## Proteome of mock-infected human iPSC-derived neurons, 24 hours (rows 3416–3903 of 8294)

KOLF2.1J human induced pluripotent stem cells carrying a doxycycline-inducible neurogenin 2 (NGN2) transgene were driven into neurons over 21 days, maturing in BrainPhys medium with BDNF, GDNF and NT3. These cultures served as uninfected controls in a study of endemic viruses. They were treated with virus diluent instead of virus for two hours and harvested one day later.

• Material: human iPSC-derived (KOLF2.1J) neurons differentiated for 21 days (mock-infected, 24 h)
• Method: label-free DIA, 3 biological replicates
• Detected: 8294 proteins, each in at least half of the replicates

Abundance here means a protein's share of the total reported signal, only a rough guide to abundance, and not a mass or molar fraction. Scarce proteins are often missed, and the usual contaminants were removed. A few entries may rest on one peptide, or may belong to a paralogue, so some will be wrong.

rank	gene_name	accession	abundance (ppm)	found_in
3416	MRPL54	Q6P161	21	3/3
3417	SLC25A14	O95258	21	3/3
3418	TPMT	P51580	21	3/3
3419	PDCD11	Q14690	21	3/3
3420	MOB3A	Q96BX8	21	3/3
3421	SMARCD3	Q6STE5	21	3/3
3422	PIK3CA	P42336	21	3/3
3423	SLC39A7	Q92504	21	3/3
3424	RFC4	P35249	21	3/3
3425	LYSMD1/LYSMD2	Q96S90	21	3/3
3426	ACTN2	P35609	21	3/3
3427	PPTC7	Q8NI37	21	3/3
3428	EPHA6/EPHA5/EPHA3	Q9UF33	21	3/3
3429	TENM2	Q9NT68	21	3/3
3430	UBQLN4	Q9NRR5	21	3/3
3431	ZNF579	Q8NAF0	21	3/3
3432	NELFE	P18615	21	3/3
3433	TPD52L1	Q16890	21	3/3
3434	MACROD2	A1Z1Q3	21	3/3
3435	RRS1	Q15050	21	3/3
3436	WASH6P/WASH4P/WASH2P/…	Q9NQA3	21	3/3
3437	GNB5	O14775	21	3/3
3438	ZZEF1	O43149	21	3/3
3439	SIPA1L2	Q9P2F8	21	3/3
3440	PIGT	Q969N2	21	3/3
3441	EPB41L2	O43491	21	3/3
3442	HPF1	Q9NWY4	21	3/3
3443	DHRS7B	Q6IAN0	21	3/3
3444	SPG21	Q9NZD8	21	3/3
3445	ALG2	Q9H553	21	3/3
3446	MAGED4	Q96JG8	21	3/3
3447	METTL3	Q86U44	20	3/3
3448	TSC1	Q92574	20	3/3
3449	C19orf12	Q9NSK7	20	3/3
3450	PPFIA1	Q13136	20	3/3
3451	ASPH	Q12797	20	3/3
3452	ATP2B3	Q16720	20	3/3
3453	NAA25	Q14CX7	20	3/3
3454	PMM2	O15305	20	3/3
3455	PNPLA6	Q8IY17	20	3/3
3456	GDE1	Q9NZC3	20	3/3
3457	EML6	Q6ZMW3	20	3/3
3458	EARS2	Q5JPH6	20	3/3
3459	NFS1	Q9Y697	20	3/3
3460	RFC5	P40937	20	3/3
3461	LMNA	P02545	20	3/3
3462	STK38	Q15208	20	3/3
3463	GOLGA7/GOLGA7B	Q7Z5G4	20	3/3
3464	TMTC4	Q5T4D3	20	3/3
3465	CHERP	Q8IWX8	20	3/3
3466	B4GAT1	O43505	20	3/3
3467	WDR45	Q9Y484	20	3/3
3468	OTULIN	Q96BN8	20	3/3
3469	GOLGA7B	Q2TAP0	20	3/3
3470	BRCC3	P46736	20	3/3
3471	STAM	Q92783	20	3/3
3472	RANBP3	Q9H6Z4	20	3/3
3473	RBBP7	Q16576	20	3/3
3474	M6PR	P20645	20	3/3
3475	DNAJC9	Q8WXX5	20	3/3
3476	OGDHL	Q9ULD0	20	3/3
3477	SH3GL2	Q99962	20	3/3
3478	CCDC51	Q96ER9	20	3/3
3479	RSF1	Q96T23	20	3/3
3480	ERC2	O15083	20	3/3
3481	TMEM128	Q5BJH2	20	3/3
3482	GAN	Q9H2C0	20	3/3
3483	MRPS21	P82921	20	3/3
3484	RRP1B	Q14684	20	3/3
3485	PFKFB4	Q16877	20	3/3
3486	RBBP5	Q15291	20	3/3
3487	SLC25A23	Q9BV35	20	3/3
3488	ABCF3	Q9NUQ8	20	3/3
3489	SAA4	P35542	20	3/3
3490	APCS	P02743	20	2/3
3491	WDR6	Q9NNW5	20	3/3
3492	DPH5	Q9H2P9	20	3/3
3493	KIF1B	O60333	20	3/3
3494	PTPN12	Q05209	20	3/3
3495	FBXL15	Q9H469	20	3/3
3496	NDUFB11	Q9NX14	20	3/3
3497	TBC1D15	Q8TC07	20	3/3
3498	NT5C3A	Q9H0P0	20	3/3
3499	MCM6	Q14566	20	3/3
3500	VCAN	P13611	20	3/3
3501	ZMYND8	Q9ULU4	20	3/3
3502	AAAS	Q9NRG9	20	3/3
3503	RBMS1	P29558	20	3/3
3504	RETSAT	Q6NUM9	20	3/3
3505	SYNRG	Q9UMZ2	20	3/3
3506	NOC3L	Q8WTT2	20	3/3
3507	RBM15	Q96T37	20	3/3
3508	TMEM19	Q96HH6	20	2/3
3509	TOR1A	O14656	20	3/3
3510	ACSL6	Q9UKU0	20	3/3
3511	NCSTN	Q92542	20	3/3
3512	CAND2	O75155	20	3/3
3513	NT5C3B	Q969T7	20	3/3
3514	LMF1	Q96S06	20	3/3
3515	VMP1	Q96GC9	20	3/3
3516	DESI1	Q6ICB0	20	3/3
3517	GRAMD1A	Q96CP6	20	3/3
3518	SIRPB1/SIRPA	Q5TFQ8	20	3/3
3519	RDH13	Q8NBN7	20	3/3
3520	DR1	Q01658	20	3/3
3521	NUBPL	Q8TB37	20	3/3
3522	ARL10	Q8N8L6	20	3/3
3523	ARPC1B	O15143	20	3/3
3524	CLSTN3	Q9BQT9	20	3/3
3525	DNPH1	O43598	20	3/3
3526	PPP1R9A	Q9ULJ8	20	3/3
3527	RCOR2	Q8IZ40	20	3/3
3528	ARHGAP39	Q9C0H5	20	3/3
3529	MRPS18A	Q9NVS2	20	3/3
3530	GLIPR2	Q9H4G4	20	3/3
3531	STX5	Q13190	20	3/3
3532	SPOCK1	Q08629	20	3/3
3533	EGLN1	Q9GZT9	20	3/3
3534	DNMT1	P26358	20	3/3
3535	PAF1	Q8N7H5	20	3/3
3536	ELOVL4	Q9GZR5	20	3/3
3537	NOP2	P46087	20	3/3
3538	CDC73	Q6P1J9	20	3/3
3539	TBL3	Q12788	20	3/3
3540	RFT1	Q96AA3	20	3/3
3541	TAMM41	Q96BW9	20	3/3
3542	MCCC1	Q96RQ3	20	3/3
3543	RAB24	Q969Q5	20	3/3
3544	ABHD6	Q9BV23	20	3/3
3545	AKT3	Q9Y243	20	3/3
3546	CCDC43	Q96MW1	20	3/3
3547	EBF3/EBF4/EBF1	Q9H4W6	20	3/3
3548	ARIH1	Q9Y4X5	20	3/3
3549	SNCB	Q16143	20	3/3
3550	CDK9	P50750	19	3/3
3551	RGS12	O14924	19	3/3
3552	CELF2	O95319	19	3/3
3553	SCG2	P13521	19	3/3
3554	ZNF428	Q96B54	19	3/3
3555	GEMIN4	P57678	19	3/3
3556	CPSF4	O95639	19	3/3
3557	CTSA	P10619	19	3/3
3558	ETFDH	Q16134	19	3/3
3559	IPO13	O94829	19	3/3
3560	MMP15	P51511	19	3/3
3561	PMM1	Q92871	19	3/3
3562	UBE2R2/CDC34	Q712K3	19	3/3
3563	TTC7B	Q86TV6	19	3/3
3564	CHURC1	Q8WUH1	19	3/3
3565	HEBP2	Q9Y5Z4	19	3/3
3566	ZNF706	Q9Y5V0	19	3/3
3567	RABL2A/RABL2B	Q9UBK7	19	3/3
3568	ARFGEF2	Q9Y6D5	19	3/3
3569	SOS2/SOS1	Q07890	19	3/3
3570	NEB/NEBL	P20929	19	3/3
3571	CLDND1	Q9NY35	19	3/3
3572	SYMPK	Q92797	19	3/3
3573	WDR11	Q9BZH6	19	3/3
3574	PMEL	P40967	19	3/3
3575	TMEM184C	Q9NVA4	19	3/3
3576	SLC38A2	Q96QD8	19	3/3
3577	SLC25A10	Q9UBX3	19	3/3
3578	SREK1	Q8WXA9	19	3/3
3579	MAGI2	Q86UL8	19	3/3
3580	UFSP2	Q9NUQ7	19	3/3
3581	SMARCAD1	Q9H4L7	19	3/3
3582	RASGRP2	Q7LDG7	19	3/3
3583	LNPEP	Q9UIQ6	19	3/3
3584	RNF2	Q99496	19	3/3
3585	CTTNBP2NL	Q9P2B4	19	3/3
3586	CHD7	Q9P2D1	19	3/3
3587	TMEM87A	Q8NBN3	19	3/3
3588	GFOD2	Q3B7J2	19	3/3
3589	ISCA1	Q9BUE6	19	3/3
3590	CCDC92	Q53HC0	19	3/3
3591	RNF20	Q5VTR2	19	3/3
3592	PTPRD	P23468	19	3/3
3593	ABCD3	P28288	19	3/3
3594	ELAPOR2	A8MWY0	19	3/3
3595	PLEKHA8	Q96JA3	19	3/3
3596	IDS	P22304	19	3/3
3597	TPRKB	Q9Y3C4	19	3/3
3598	AUP1	Q9Y679	19	3/3
3599	KDELR2	P33947	19	3/3
3600	LRCH2	Q5VUJ6	19	3/3
3601	PTGR3	Q8N4Q0	19	3/3
3602	PAPOLA	P51003	19	3/3
3603	CCDC127	Q96BQ5	19	3/3
3604	RGMA	Q96B86	19	3/3
3605	HDDC2	Q7Z4H3	19	3/3
3606	TLCD3B	Q71RH2	19	3/3
3607	SCLY	Q96I15	19	3/3
3608	SUMF2	Q8NBJ7	19	3/3
3609	RBM6	P78332	19	3/3
3610	MRPS6	P82932	19	3/3
3611	SMPD3	Q9NY59	19	3/3
3612	PRRC1	Q96M27	19	3/3
3613	SMARCA1	P28370	19	3/3
3614	RSBN1	Q5VWQ0	19	3/3
3615	CSNK1G1	Q9HCP0	19	3/3
3616	RCC1L	Q96I51	19	3/3
3617	SLC35A4	L0R6Q1	19	3/3
3618	SCO1	O75880	19	3/3
3619	YIPF3	Q9GZM5	19	3/3
3620	RB1CC1	Q8TDY2	19	3/3
3621	NIBAN2	Q96TA1	19	3/3
3622	DPF3	Q92784	19	3/3
3623	PDCL3	Q9H2J4	19	3/3
3624	APIP	Q96GX9	19	3/3
3625	RIMOC1	A6NDU8	19	3/3
3626	WDR36	Q8NI36	19	3/3
3627	FKBP10	Q96AY3	19	3/3
3628	PAM	P19021	19	3/3
3629	TRAPPC10	P48553	19	3/3
3630	VEZT	Q9HBM0	19	3/3
3631	SLC39A6	Q13433	19	3/3
3632	SEH1L	Q96EE3	19	3/3
3633	RPL7L1	Q6DKI1	19	3/3
3634	TRAPPC11	Q7Z392	19	3/3
3635	SLC23A2	Q9UGH3	19	3/3
3636	TSC22D2	O75157	19	3/3
3637	PSMD9	O00233	19	3/3
3638	OSBPL2	Q9H1P3	19	3/3
3639	RNF157/MGRN1	Q96PX1	19	3/3
3640	ASCC2	Q9H1I8	19	3/3
3641	PTN	P21246	19	3/3
3642	AIG1	Q9NVV5	19	3/3
3643	THOC1	Q96FV9	19	3/3
3644	PLCB3	Q01970	19	3/3
3645	LACTB	P83111	18	3/3
3646	RBM15B	Q8NDT2	18	3/3
3647	LRCH1	Q9Y2L9	18	3/3
3648	SEC16A	O15027	18	3/3
3649	FMN2	Q9NZ56	18	3/3
3650	SETMAR	Q53H47	18	3/3
3651	TSPAN7	P41732	18	3/3
3652	MRPL27	Q9P0M9	18	3/3
3653	PCLO	Q9Y6V0	18	3/3
3654	SHC3	Q92529	18	3/3
3655	NME2P1	O60361	18	3/3
3656	RPRD2	Q5VT52	18	3/3
3657	DDX50	Q9BQ39	18	3/3
3658	GTF3C4	Q9UKN8	18	3/3
3659	VPS35L	Q7Z3J2	18	3/3
3660	ARHGAP12	Q8IWW6	18	3/3
3661	OSBPL1A	Q9BXW6	18	3/3
3662	RAB15	P59190	18	3/3
3663	FBXO7	Q9Y3I1	18	3/3
3664	CELSR3	Q9NYQ7	18	3/3
3665	ASTN1	O14525	18	3/3
3666	PDE4DIP	Q5VU43	18	3/3
3667	CDKN2AIP	Q9NXV6	18	3/3
3668	BACE1	P56817	18	3/3
3669	ANKRD44/ANKRD28	Q8N8A2	18	3/3
3670	APBA2	Q99767	18	3/3
3671	CMTR1	Q8N1G2	18	3/3
3672	TRUB1	Q8WWH5	18	3/3
3673	ALDH16A1	Q8IZ83	18	3/3
3674	ROMO1	P60602	18	3/3
3675	PCDH10	Q9P2E7	18	3/3
3676	EPN2	O95208	18	3/3
3677	TBL2	Q9Y4P3	18	3/3
3678	CNOT7	Q9UIV1	18	3/3
3679	COL26A1	Q96A83	18	3/3
3680	MAPK9	P45984	18	3/3
3681	CHCHD6	Q9BRQ6	18	3/3
3682	SCO2	O43819	18	3/3
3683	NUP37	Q8NFH4	18	3/3
3684	FAT3	Q8TDW7	18	3/3
3685	YIPF4	Q9BSR8	18	3/3
3686	DPP9	Q86TI2	18	3/3
3687	SEC61G	P60059	18	3/3
3688	MAP3K12	Q12852	18	3/3
3689	TRAPPC8	Q9Y2L5	18	3/3
3690	SEMA7A	O75326	18	3/3
3691	SLC30A1	Q9Y6M5	18	3/3
3692	ANAPC4	Q9UJX5	18	3/3
3693	PIK3C3	Q8NEB9	18	3/3
3694	PSMG1	O95456	18	3/3
3695	ECHDC1	Q9NTX5	18	3/3
3696	BDH2	Q9BUT1	18	3/3
3697	CDH13	P55290	18	3/3
3698	NR6A1	Q15406	18	3/3
3699	FRMD4A	Q9P2Q2	18	3/3
3700	ADAM22	Q9P0K1	18	3/3
3701	PPP4R3A	Q6IN85	18	3/3
3702	LIMK1	P53667	18	3/3
3703	GPAT4	Q86UL3	18	3/3
3704	BCAS3	Q9H6U6	18	3/3
3705	RTF1	Q92541	18	3/3
3706	LONRF2	Q1L5Z9	18	3/3
3707	GALC	P54803	18	3/3
3708	PHLDB1	Q86UU1	18	3/3
3709	FNDC3A	Q9Y2H6	18	3/3
3710	SNX11	Q9Y5W9	18	3/3
3711	PUS1	Q9Y606	18	3/3
3712	DCP1A	Q9NPI6	18	3/3
3713	PAAF1	Q9BRP4	18	3/3
3714	DCUN1D5	Q9BTE7	18	3/3
3715	USP4	Q13107	18	3/3
3716	MTMR6	Q9Y217	18	3/3
3717	HECW2	Q9P2P5	18	3/3
3718	TIMM22	Q9Y584	18	3/3
3719	KLHL22	Q53GT1	18	3/3
3720	PRKD3/PRKD2	O94806	18	3/3
3721	CCDC93	Q567U6	18	3/3
3722	CDK16	Q00536	18	3/3
3723	NELFB	Q8WX92	18	3/3
3724	TRRAP	Q9Y4A5	18	3/3
3725	PTRH2	Q9Y3E5	18	3/3
3726	HOMER3	Q9NSC5	18	3/3
3727	TRIP12	Q14669	18	3/3
3728	SMARCC1	Q92922	18	3/3
3729	TPRG1L	Q5T0D9	18	3/3
3730	SURF6	O75683	18	3/3
3731	SENP3	Q9H4L4	18	3/3
3732	NHEJ1	Q9H9Q4	18	3/3
3733	ATG9A	Q7Z3C6	18	3/3
3734	ATP6V1F	Q16864	18	3/3
3735	RBSN	Q9H1K0	18	3/3
3736	LETMD1	Q6P1Q0	18	3/3
3737	FAM98A	Q8NCA5	18	3/3
3738	FAM171B	Q6P995	18	3/3
3739	STAT3	P40763	18	3/3
3740	PGRMC2	O15173	18	3/3
3741	SHC4/SHC1	Q6S5L8	18	3/3
3742	CNOT10	Q9H9A5	18	3/3
3743	SELENOW	P63302	17	3/3
3744	FOCAD	Q5VW36	17	3/3
3745	LRRC4	Q9HBW1	17	3/3
3746	THOC6	Q86W42	17	3/3
3747	FER/FES	P16591	17	3/3
3748	MT-CYB	P00156	17	3/3
3749	ACAP3	Q96P50	17	3/3
3750	ZYX	Q15942	17	3/3
3751	PRKAB2/PRKAB1	O43741	17	3/3
3752	AP4S1	Q9Y587	17	3/3
3753	ANAPC7	Q9UJX3	17	3/3
3754	PHAF1	Q9BSU1	17	3/3
3755	TMEM41B	Q5BJD5	17	3/3
3756	COMMD5	Q9GZQ3	17	3/3
3757	TELO2	Q9Y4R8	17	3/3
3758	STAMBP	O95630	17	3/3
3759	ZNF598	Q86UK7	17	3/3
3760	SLC12A7	Q9Y666	17	3/3
3761	NUFIP2	Q7Z417	17	3/3
3762	USP8	P40818	17	3/3
3763	CTCF	P49711	17	3/3
3764	TBC1D10A	Q9BXI6	17	3/3
3765	CNOT2	Q9NZN8	17	3/3
3766	LIMS1	P48059	17	3/3
3767	DDX47	Q9H0S4	17	3/3
3768	PODXL2	Q9NZ53	17	3/3
3769	COMMD2	Q86X83	17	3/3
3770	PML	P29590	17	3/3
3771	CACNA1E	Q15878	17	3/3
3772	GPR89A/GPR89B	B7ZAQ6	17	3/3
3773	CDK12	Q9NYV4	17	3/3
3774	FTSJ3	Q8IY81	17	3/3
3775	ZDHHC17	Q8IUH5	17	3/3
3776	PLOD3	O60568	17	3/3
3777	PGBD5	Q8N414	17	3/3
3778	TRIR	Q9BQ61	17	3/3
3779	PLEKHA1	Q9HB21	17	3/3
3780	STXBP5	Q5T5C0	17	3/3
3781	SORBS1	Q9BX66	17	3/3
3782	C2orf69	Q8N8R5	17	3/3
3783	PTGR2	Q8N8N7	17	3/3
3784	MSH3	P20585	17	3/3
3785	SAP30BP	Q9UHR5	17	3/3
3786	FKBP7	Q9Y680	17	3/3
3787	KIRREL3	Q8IZU9	17	3/3
3788	RCL1	Q9Y2P8	17	3/3
3789	NOP9	Q86U38	17	3/3
3790	ZFPL1	O95159	17	3/3
3791	GK/GK3	P32189	17	3/3
3792	TYMS	P04818	17	3/3
3793	BMS1	Q14692	17	3/3
3794	SYT17	Q9BSW7	17	3/3
3795	PSMG2	Q969U7	17	3/3
3796	DDX27	Q96GQ7	17	3/3
3797	NSA2	O95478	17	3/3
3798	NAA40	Q86UY6	17	3/3
3799	NEK1	Q96PY6	17	3/3
3800	COX8A	P10176	17	3/3
3801	SLC9A7	Q96T83	17	3/3
3802	AS3MT	Q9HBK9	17	3/3
3803	HMGCL	P35914	17	3/3
3804	WASH2P/WASH3P/WASHC1	Q6VEQ5	17	3/3
3805	TRIM21	P19474	17	3/3
3806	HS1BP3	Q53T59	17	3/3
3807	BTAF1	O14981	17	3/3
3808	PTGFRN	Q9P2B2	17	3/3
3809	CLIP1	P30622	17	3/3
3810	SUSD2	Q9UGT4	17	3/3
3811	BACH2	Q9BYV9	17	3/3
3812	B3GALT6	Q96L58	17	3/3
3813	MRAS	O14807	17	3/3
3814	ADSS1	Q8N142	17	3/3
3815	SLIT2	O94813	17	3/3
3816	HIF1AN	Q9NWT6	17	3/3
3817	CPLX2	Q6PUV4	17	3/3
3818	MOCS3	O95396	17	3/3
3819	RAPGEF2	Q9Y4G8	17	3/3
3820	SEL1L	Q9UBV2	17	3/3
3821	TSNAX	Q99598	17	3/3
3822	TOR2A	Q8N2E6	17	3/3
3823	PLEKHA6	Q9Y2H5	17	3/3
3824	ARL6	Q9H0F7	17	3/3
3825	SLAIN2	Q9P270	17	3/3
3826	TARBP2	Q15633	17	3/3
3827	MT-CO3	P00414	17	3/3
3828	EPHA4	P54764	17	3/3
3829	DNAJB4	Q9UDY4	17	3/3
3830	GOPC	Q9HD26	17	3/3
3831	NACC1	Q96RE7	17	3/3
3832	EXTL2	Q9UBQ6	17	3/3
3833	APOE	P02649	17	3/3
3834	MTR	Q99707	17	3/3
3835	TRIM33	Q9UPN9	17	3/3
3836	AQR	O60306	17	3/3
3837	GM2A	P17900	17	3/3
3838	SH2D3C	Q8N5H7	17	3/3
3839	TMTC3	Q6ZXV5	17	3/3
3840	GTF2B	Q00403	17	3/3
3841	CAPN7	Q9Y6W3	17	3/3
3842	PSEN2	P49810	17	3/3
3843	COMMD4	Q9H0A8	17	3/3
3844	EXOSC2	Q13868	17	3/3
3845	CWC27	Q6UX04	17	3/3
3846	PRKY/PRKX	O43930	17	3/3
3847	LMTK3	Q96Q04	17	3/3
3848	BCAP29	Q9UHQ4	17	3/3
3849	SLC25A15	Q9Y619	17	3/3
3850	PGM2	Q96G03	17	3/3
3851	MFF	Q9GZY8	17	3/3
3852	LRFN1	Q9P244	17	3/3
3853	RNF170	Q96K19	17	3/3
3854	NMD3	Q96D46	16	3/3
3855	MTHFR	P42898	16	3/3
3856	WNK1	Q9H4A3	16	3/3
3857	CETN2	P41208	16	3/3
3858	ITGA3	P26006	16	3/3
3859	BNIP1	Q12981	16	3/3
3860	DNAJC3	Q13217	16	3/3
3861	CEMIP2	Q9UHN6	16	3/3
3862	FKBP5	Q13451	16	3/3
3863	FUBP3	Q96I24	16	3/3
3864	APLP1	P51693	16	3/3
3865	WASHC2A/WASHC2C	Q641Q2	16	3/3
3866	HECTD1	Q9ULT8	16	3/3
3867	IPO8	O15397	16	3/3
3868	MFN1	Q8IWA4	16	3/3
3869	OVCA2	Q8WZ82	16	3/3
3870	AP4E1	Q9UPM8	16	3/3
3871	UCK1/UCK2	Q9HA47	16	3/3
3872	GNAL	P38405	16	3/3
3873	MTIF2	P46199	16	3/3
3874	HEXB	P07686	16	3/3
3875	BICD1/BICD2	Q96G01	16	3/3
3876	VTI1A	Q96AJ9	16	3/3
3877	SPRYD7	Q5W111	16	3/3
3878	SPTLC2	O15270	16	3/3
3879	GOSR2	O14653	16	3/3
3880	GRIA4	P48058	16	3/3
3881	EPN1	Q9Y6I3	16	3/3
3882	FRMD3	A2A2Y4	16	3/3
3883	ACOX1	Q15067	16	3/3
3884	NUP153	P49790	16	3/3
3885	FBXL19	Q6PCT2	16	3/3
3886	ZNF768	Q9H5H4	16	3/3
3887	PHC2	Q8IXK0	16	3/3
3888	UBE2D2	P62837	16	3/3
3889	KYAT1	Q16773	16	3/3
3890	PCID2	Q5JVF3	16	3/3
3891	AGO3	Q9H9G7	16	3/3
3892	CD55	P08174	16	3/3
3893	CHRNA4	P43681	16	3/3
3894	ADPGK	Q9BRR6	16	3/3
3895	IGF1R	P08069	16	3/3
3896	CTNNA1	P35221	16	3/3
3897	PIN4	Q9Y237	16	3/3
3898	TRPV2	Q9Y5S1	16	3/3
3899	RTN4IP1	Q8WWV3	16	3/3
3900	NUP50	Q9UKX7	16	3/3
3901	GPRIN3	Q6ZVF9	16	3/3
3902	NTRK3/NTRK2	Q16288	16	3/3
3903	CACNA1B	Q00975	16	3/3